Proteins co-purifying with myc-tagged mitochondrial RNA polymerase in bloodstream-form Trypanosoma brucei

Bloodstream-form Trypanosoma brucei, the stage that lives in the mammalian host, were engineered to carry a myc-tagged mitochondrial RNA polymerase (mtRNAP). This enzyme transcribes the kinetoplast DNA and also contributes to its replication. Mitochondria-enriched fractions were prepared by digitonin extraction and lysed, and the polymerase was captured on anti-myc beads alongside control pull-downs.

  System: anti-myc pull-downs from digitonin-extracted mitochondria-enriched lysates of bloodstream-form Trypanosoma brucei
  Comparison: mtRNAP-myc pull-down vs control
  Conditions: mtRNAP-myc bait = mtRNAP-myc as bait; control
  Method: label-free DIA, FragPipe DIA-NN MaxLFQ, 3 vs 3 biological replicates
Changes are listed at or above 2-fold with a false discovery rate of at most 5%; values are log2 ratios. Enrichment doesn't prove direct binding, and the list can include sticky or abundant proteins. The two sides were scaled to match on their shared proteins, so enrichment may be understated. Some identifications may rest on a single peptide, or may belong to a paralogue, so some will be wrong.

Of 259 proteins tested, 2 were enriched.

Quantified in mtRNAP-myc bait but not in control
Tb927.6.4510: 3/3 replicates; Tb927.11.5780: 3/3 replicates.

Two proteins were enriched over the control, and neither was detected in the control pull-downs: the bait mtRNAP (Tb927.11.5780) and Tb927.6.4510, a kinetoplastid-specific protein named mtTF1 in this study.